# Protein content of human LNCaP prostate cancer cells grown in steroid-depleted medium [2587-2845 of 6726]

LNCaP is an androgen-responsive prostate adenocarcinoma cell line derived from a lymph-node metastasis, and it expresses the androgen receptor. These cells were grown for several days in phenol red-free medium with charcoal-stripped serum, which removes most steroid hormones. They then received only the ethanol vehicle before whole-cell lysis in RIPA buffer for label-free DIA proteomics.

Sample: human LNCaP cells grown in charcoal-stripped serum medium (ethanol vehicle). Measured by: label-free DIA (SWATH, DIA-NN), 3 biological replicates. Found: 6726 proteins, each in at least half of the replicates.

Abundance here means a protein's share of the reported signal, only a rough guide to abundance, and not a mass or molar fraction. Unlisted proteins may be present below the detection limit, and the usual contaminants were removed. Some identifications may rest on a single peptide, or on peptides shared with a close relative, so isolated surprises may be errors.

AMFR (E3 ubiquitin-protein ligase AMFR): 58 ppm; BMS1 (Ribosome biogenesis protein BMS1 homolog): 58 ppm; LRSAM1 (E3 ubiquitin-protein ligase LRSAM1): 58 ppm; CUTA (Protein CutA): 57 ppm; MRPS5 (Small ribosomal subunit protein uS5m): 57 ppm; SLTM (SAFB-like transcription modulator): 57 ppm; PSME3IP1 (PSME3-interacting protein): 57 ppm; LIMA1 (LIM domain and actin-binding protein 1): 57 ppm; IAH1 (Isoamyl acetate-hydrolyzing esterase 1 homolog): 57 ppm.
MESD (LRP chaperone MESD): 57 ppm; VAMP7 (Vesicle-associated membrane protein 7): 57 ppm; LEO1 (RNA polymerase-associated protein LEO1): 57 ppm; ADI1 (Acireductone dioxygenase): 57 ppm; MBD3 (Methyl-CpG-binding domain protein 3): 57 ppm; BABAM2 (BRISC and BRCA1-A complex member 2): 57 ppm; LPCAT3 (Lysophospholipid acyltransferase 5): 57 ppm; UBE4A (Ubiquitin conjugation factor E4 A): 57 ppm; PAPOLA (Poly(A) polymerase alpha): 57 ppm.
YME1L1 (ATP-dependent zinc metalloprotease YME1L1): 57 ppm; PIGU (GPI-anchor transamidase component PIGU): 57 ppm; MTPAP (Poly(A) RNA polymerase, mitochondrial): 57 ppm; PGM3 (Phosphoacetylglucosamine mutase): 57 ppm; NOC4L (Nucleolar complex protein 4 homolog): 57 ppm; GALNT1 (Polypeptide N-acetylgalactosaminyltransferase 1): 57 ppm; TRIM24 (Transcription intermediary factor 1-alpha): 57 ppm; RCN2 (Reticulocalbin-2): 57 ppm; LARP7 (La-related protein 7): 57 ppm.
OTULIN (Ubiquitin thioesterase otulin): 57 ppm; ACBD5 (Acyl-CoA-binding domain-containing protein 5): 57 ppm; SCD (Stearoyl-CoA desaturase): 57 ppm; WDR75 (WD repeat-containing protein 75): 57 ppm; CUL1 (Cullin-1): 56 ppm; GABARAP (Gamma-aminobutyric acid receptor-associated protein): 56 ppm; CDIPT (CDP-diacylglycerol--inositol 3-phosphatidyltransferase): 56 ppm; PWP1 (Periodic tryptophan protein 1 homolog): 56 ppm; MRPL57 (Large ribosomal subunit protein mL63): 56 ppm.
CHMP2B (Charged multivesicular body protein 2b): 56 ppm; RNF40 (E3 ubiquitin-protein ligase BRE1B): 56 ppm; PIP4K2C (Phosphatidylinositol 5-phosphate 4-kinase type-2 gamma): 56 ppm; MAN2B1 (Lysosomal alpha-mannosidase): 56 ppm; THUMPD3 (tRNA (guanine(6)-N(2))-methyltransferase THUMP3): 56 ppm; GYS1 (Glycogen [starch] synthase, muscle): 56 ppm; ERC1 (ELKS/Rab6-interacting/CAST family member 1): 56 ppm; ZNG1A (Zinc-regulated GTPase metalloprotein activator 1A): 56 ppm; ACTR1B (Beta-centractin): 56 ppm.
EIF2B2 (Translation initiation factor eIF2B subunit beta): 56 ppm; GNPDA2 (Glucosamine-6-phosphate deaminase 2): 56 ppm; UBQLN2 (Ubiquilin-2): 56 ppm; UTP14A (U3 small nucleolar RNA-associated protein 14 homolog A): 56 ppm; ITCH (E3 ubiquitin-protein ligase Itchy homolog): 56 ppm; GIPC1 (PDZ domain-containing protein GIPC1): 56 ppm; CC2D1A (Coiled-coil and C2 domain-containing protein 1A): 56 ppm; CHD8 (Chromodomain-helicase-DNA-binding protein 8): 56 ppm; MON2 (Protein MON2 homolog): 56 ppm.
PHPT1 (14 kDa phosphohistidine phosphatase): 56 ppm; TNPO3 (Transportin-3): 56 ppm; ORMDL2 (ORM1-like protein 2): 56 ppm; COX7A2L (Cytochrome c oxidase subunit 7A2-like, mitochondrial): 56 ppm; NEDD4L (E3 ubiquitin-protein ligase NEDD4-like): 56 ppm; DUSP23 (Dual specificity protein phosphatase 23): 55 ppm; GNL3L (Guanine nucleotide-binding protein-like 3-like protein): 55 ppm; MAP1S (Microtubule-associated protein 1S): 55 ppm; MYEF2 (Myelin expression factor 2): 55 ppm.
PCDHB2 (Protocadherin beta-2): 55 ppm; AKT1S1 (Proline-rich AKT1 substrate 1): 55 ppm; HNRNPLL (Heterogeneous nuclear ribonucleoprotein L-like): 55 ppm; TMED1 (Transmembrane emp24 domain-containing protein 1): 55 ppm; GRHL2 (Grainyhead-like protein 2 homolog): 55 ppm; POLR2A (DNA-directed RNA polymerase II subunit RPB1): 55 ppm; NMT1 (Glycylpeptide N-tetradecanoyltransferase 1): 55 ppm; PCID2 (PCI domain-containing protein 2): 55 ppm; TOP2A (DNA topoisomerase 2-alpha): 55 ppm.
FNTA (Protein farnesyltransferase/geranylgeranyltransferase type-1 subunit alpha): 55 ppm; LUC7L3 (Luc7-like protein 3): 55 ppm; EXD2 (Exonuclease 3'-5' domain-containing protein 2): 55 ppm; WRNIP1 (ATPase WRNIP1): 55 ppm; RBM34 (RNA-binding protein 34): 55 ppm; GPD2 (Glycerol-3-phosphate dehydrogenase, mitochondrial): 55 ppm; GTF2A2 (Transcription initiation factor IIA subunit 2): 55 ppm; TMEM177 (Transmembrane protein 177): 55 ppm; TRAM1 (Translocating chain-associated membrane protein 1): 55 ppm.
RAB25 (Ras-related protein Rab-25): 55 ppm; NOC3L (Nucleolar complex protein 3 homolog): 55 ppm; PHF6 (PHD finger protein 6): 55 ppm; LIN7C (Protein lin-7 homolog C): 55 ppm; GOSR1 (Golgi SNAP receptor complex member 1): 55 ppm; FN1 (Fibronectin): 55 ppm; PTPRF (Receptor-type tyrosine-protein phosphatase F): 55 ppm; PDPK1 (3-phosphoinositide-dependent protein kinase 1): 55 ppm; EMC4 (ER membrane protein complex subunit 4): 55 ppm.
UMPS (Uridine 5'-monophosphate synthase): 55 ppm; PTP4A1 (Protein tyrosine phosphatase type IVA 1): 55 ppm; PHYH (Phytanoyl-CoA dioxygenase, peroxisomal): 55 ppm; RAB6B (Ras-related protein Rab-6B): 54 ppm; EXOSC5 (Exosome complex component RRP46): 54 ppm; EIF4G3 (Eukaryotic translation initiation factor 4 gamma 3): 54 ppm; PRPSAP1 (Phosphoribosyl pyrophosphate synthase-associated protein 1): 54 ppm; EFHD2 (EF-hand domain-containing protein D2): 54 ppm; RNF126 (E3 ubiquitin-protein ligase RNF126): 54 ppm.
YTHDC2 (3'-5' RNA helicase YTHDC2): 54 ppm; VMA21 (Vacuolar ATPase assembly integral membrane protein VMA21): 54 ppm; PLRG1 (Pleiotropic regulator 1): 54 ppm; RASSF3 (Ras association domain-containing protein 3): 54 ppm; NUF2 (Kinetochore protein Nuf2): 54 ppm; CTH (Cystathionine gamma-lyase): 54 ppm; YTHDF3 (YTH domain-containing family protein 3): 54 ppm; PHYKPL (5-phosphohydroxy-L-lysine phospho-lyase): 54 ppm; NDUFA12 (NADH dehydrogenase [ubiquinone] 1 alpha subcomplex subunit 12): 54 ppm.
MID1IP1 (Mid1-interacting protein 1): 54 ppm; NFYB (Nuclear transcription factor Y subunit beta): 54 ppm; SIAE (Sialate O-acetylesterase): 54 ppm; NIFK (MKI67 FHA domain-interacting nucleolar phosphoprotein): 54 ppm; ATP2B4 (Plasma membrane calcium-transporting ATPase 4): 54 ppm; PHKB (Phosphorylase b kinase regulatory subunit beta): 54 ppm; FAN1 (Fanconi-associated nuclease 1): 54 ppm; MRPL28 (Large ribosomal subunit protein bL28m): 54 ppm; CHMP3 (Charged multivesicular body protein 3): 54 ppm.
ARPIN (Arpin): 54 ppm; EXOSC10 (Exosome complex component 10): 54 ppm; RPP25L (Ribonuclease P protein subunit p25-like protein): 54 ppm; TRAPPC4 (Trafficking protein particle complex subunit 4): 54 ppm; GALK1 (Galactokinase): 54 ppm; INTS11 (Integrator complex subunit 11): 54 ppm; MEMO1 (Protein MEMO1): 53 ppm; QRICH1 (Transcriptional regulator QRICH1): 53 ppm; NOSIP (Nitric oxide synthase-interacting protein): 53 ppm.
XAB2 (Pre-mRNA-splicing factor SYF1): 53 ppm; FXN (Frataxin, mitochondrial): 53 ppm; DCAF7 (DDB1- and CUL4-associated factor 7): 53 ppm; STRN3 (Striatin-3): 53 ppm; KNSTRN (Small kinetochore-associated protein): 53 ppm; NPTN (Neuroplastin): 53 ppm; TMEM179B (Transmembrane protein 179B): 53 ppm; RFT1 (Man(5)GlcNAc(2)-PP-dolichol translocation protein RFT1): 53 ppm; STAG2 (Cohesin subunit SA-2): 53 ppm.
CCDC12 (Coiled-coil domain-containing protein 12): 53 ppm; PPFIA2 (Liprin-alpha-2): 53 ppm; CNN2 (Calponin-2): 53 ppm; AAK1 (AP2-associated protein kinase 1): 53 ppm; ADD3 (Gamma-adducin): 53 ppm; ATRX (Transcriptional regulator ATRX): 53 ppm; GTF3C4 (General transcription factor 3C polypeptide 4): 53 ppm; MKI67 (Proliferation marker protein Ki-67): 53 ppm; EML4 (Echinoderm microtubule-associated protein-like 4): 53 ppm.
NUP153 (Nuclear pore complex protein Nup153): 53 ppm; YIF1B (Protein YIF1B): 53 ppm; SUPV3L1 (ATP-dependent RNA helicase SUPV3L1, mitochondrial): 53 ppm; TWF2 (Twinfilin-2): 53 ppm; RAC3 (Ras-related C3 botulinum toxin substrate 3): 53 ppm; HDHD3 (Haloacid dehalogenase-like hydrolase domain-containing protein 3): 53 ppm; RAE1 (mRNA export factor RAE1): 53 ppm; TERF2IP (Telomeric repeat-binding factor 2-interacting protein 1): 53 ppm; ETFDH (Electron transfer flavoprotein-ubiquinone oxidoreductase, mitochondrial): 53 ppm.
ADO (2-aminoethanethiol dioxygenase): 53 ppm; UTP3 (Something about silencing protein 10): 53 ppm; PTPN1 (Tyrosine-protein phosphatase non-receptor type 1): 53 ppm; RBIS (Ribosomal biogenesis factor): 53 ppm; MRM3 (rRNA methyltransferase 3, mitochondrial): 53 ppm; MARS2 (Methionine--tRNA ligase, mitochondrial): 53 ppm; SFT2D3 (Vesicle transport protein SFT2C): 53 ppm; RSU1 (Ras suppressor protein 1): 53 ppm; WDR6 (tRNA (34-2'-O)-methyltransferase regulator WDR6): 53 ppm.
GPKOW (G-patch domain and KOW motifs-containing protein): 53 ppm; RAD18 (E3 ubiquitin-protein ligase RAD18): 53 ppm; CKS1B (Cyclin-dependent kinases regulatory subunit 1): 53 ppm; STT3B (Dolichyl-diphosphooligosaccharide--protein glycosyltransferase subunit STT3B): 53 ppm; PRUNE2 (Protein prune homolog 2): 53 ppm; DDB2 (DNA damage-binding protein 2): 53 ppm; CLASP2 (CLIP-associating protein 2): 53 ppm; CD276 (CD276 antigen): 53 ppm; PRPF38A (Pre-mRNA-splicing factor 38A): 53 ppm.
PRAF2 (PRA1 family protein 2): 53 ppm; DDX41 (Probable ATP-dependent RNA helicase DDX41): 52 ppm; SAP130 (Histone deacetylase complex subunit SAP130): 52 ppm; TTC9C (Tetratricopeptide repeat protein 9C): 52 ppm; COPS7B (COP9 signalosome complex subunit 7b): 52 ppm; RBM22 (Pre-mRNA-splicing factor RBM22): 52 ppm; CERS6 (Ceramide synthase 6): 52 ppm; NUDT3 (Diphosphoinositol polyphosphate phosphohydrolase 1): 52 ppm; ASCC3 (Activating signal cointegrator 1 complex subunit 3): 52 ppm.
METTL26 (Methyltransferase-like 26): 52 ppm; PEPD (Xaa-Pro dipeptidase): 52 ppm; PCYOX1L (Prenylcysteine oxidase 1-like): 52 ppm; PRELID1 (PRELI domain-containing protein 1, mitochondrial): 52 ppm; SDE2 (Splicing regulator SDE2): 52 ppm; AASS (Alpha-aminoadipic semialdehyde synthase, mitochondrial): 52 ppm; IFT25 (Intraflagellar transport protein 25 homolog): 52 ppm; IMPDH1 (Inosine-5'-monophosphate dehydrogenase 1): 52 ppm; EIF2AK2 (Interferon-induced, double-stranded RNA-activated protein kinase): 52 ppm.
DPH5 (Diphthine methyl ester synthase): 52 ppm; GIGYF2 (GRB10-interacting GYF protein 2): 52 ppm; ARL6IP1 (ADP-ribosylation factor-like protein 6-interacting protein 1): 52 ppm; SLC25A20 (Mitochondrial carnitine/acylcarnitine carrier protein): 52 ppm; ZNF622 (Cytoplasmic 60S subunit biogenesis factor ZNF622): 52 ppm; SSU72 (RNA polymerase II subunit A C-terminal domain phosphatase SSU72): 52 ppm; OGFOD1 (Prolyl 3-hydroxylase OGFOD1): 52 ppm; SPG21 (Maspardin): 52 ppm; CHCHD10 (Coiled-coil-helix-coiled-coil-helix domain-containing protein 10, mitochondrial): 52 ppm.
RPRD2 (Regulation of nuclear pre-mRNA domain-containing protein 2): 52 ppm; LIG3 (DNA ligase 3): 52 ppm; MPHOSPH6 (M-phase phosphoprotein 6): 52 ppm; UBAC2 (Ubiquitin-associated domain-containing protein 2): 52 ppm; USP13 (Ubiquitin carboxyl-terminal hydrolase 13): 52 ppm; PFN3 (Profilin-3): 52 ppm; IGBP1 (Immunoglobulin-binding protein 1): 52 ppm; TMBIM6 (Bax inhibitor 1): 52 ppm; CAP2 (Adenylyl cyclase-associated protein 2): 52 ppm.
TOP2B (DNA topoisomerase 2-beta): 52 ppm; TBC1D9B (TBC1 domain family member 9B): 52 ppm; ENDOG (Endonuclease G, mitochondrial): 52 ppm; NCBP3 (Nuclear cap-binding protein subunit 3): 52 ppm; SRR (Serine racemase): 52 ppm; PPIG (Peptidyl-prolyl cis-trans isomerase G): 52 ppm; NOL11 (Nucleolar protein 11): 52 ppm; NUP85 (Nuclear pore complex protein Nup85): 51 ppm; M6PR (Cation-dependent mannose-6-phosphate receptor): 51 ppm.
COQ8A (Atypical kinase COQ8A, mitochondrial): 51 ppm; DNAAF5 (Dynein axonemal assembly factor 5): 51 ppm; SMAD2 (Mothers against decapentaplegic homolog 2): 51 ppm; NXT2 (NTF2-related export protein 2): 51 ppm; RBM15 (RNA-binding protein 15): 51 ppm; PSEN2 (Presenilin-2): 51 ppm; NUP35 (Nucleoporin NUP35): 51 ppm; ARL6IP4 (ADP-ribosylation factor-like protein 6-interacting protein 4): 51 ppm; LASP1 (LIM and SH3 domain protein 1): 51 ppm.
ALCAM (CD166 antigen): 51 ppm; METAP2 (Methionine aminopeptidase 2): 51 ppm; WDR55 (WD repeat-containing protein 55): 51 ppm; TMEM126B (Complex I assembly factor TMEM126B, mitochondrial): 51 ppm; NCOR1 (Nuclear receptor corepressor 1): 51 ppm; DERPC (Decreased expression in renal and prostate cancer protein): 51 ppm; DNAJB12 (DnaJ homolog subfamily B member 12): 51 ppm; DOCK7 (Dedicator of cytokinesis protein 7): 51 ppm; KNTC1 (Kinetochore-associated protein 1): 51 ppm.
RELA (Transcription factor p65): 51 ppm; AP1G2 (AP-1 complex subunit gamma-like 2): 51 ppm; CPSF3 (Cleavage and polyadenylation specificity factor subunit 3): 50 ppm; RCC1L (RCC1-like G exchanging factor-like protein): 50 ppm; DDX28 (Probable ATP-dependent RNA helicase DDX28): 50 ppm; ARMCX3 (Armadillo repeat-containing X-linked protein 3): 50 ppm; AVL9 (Late secretory pathway protein AVL9 homolog): 50 ppm; FRK (Tyrosine-protein kinase FRK): 50 ppm; ZNF706 (Zinc finger protein 706): 50 ppm.
ASMTL (Probable bifunctional dTTP/UTP pyrophosphatase/methyltransferase protein): 50 ppm; AP3S2 (AP-3 complex subunit sigma-2): 50 ppm; ZMYM2 (Zinc finger MYM-type protein 2): 50 ppm; SPAG9 (C-Jun-amino-terminal kinase-interacting protein 4): 50 ppm; TELO2 (Telomere length regulation protein TEL2 homolog): 50 ppm; TUBGCP2 (Gamma-tubulin complex component 2): 50 ppm; NDUFS4 (NADH dehydrogenase [ubiquinone] iron-sulfur protein 4, mitochondrial): 50 ppm; FNBP4 (Formin-binding protein 4): 50 ppm; ALG6 (Dolichyl pyrophosphate Man9GlcNAc2 alpha-1,3-glucosyltransferase): 50 ppm.
UBR5 (E3 ubiquitin-protein ligase UBR5): 50 ppm; KIF11 (Kinesin-like protein KIF11): 50 ppm; CASP7 (Caspase-7): 50 ppm; TTC19 (Tetratricopeptide repeat protein 19, mitochondrial): 50 ppm; LEMD3 (Inner nuclear membrane protein Man1): 50 ppm; EXOSC3 (Exosome complex component RRP40): 50 ppm; NUDT9 (ADP-ribose pyrophosphatase, mitochondrial): 50 ppm.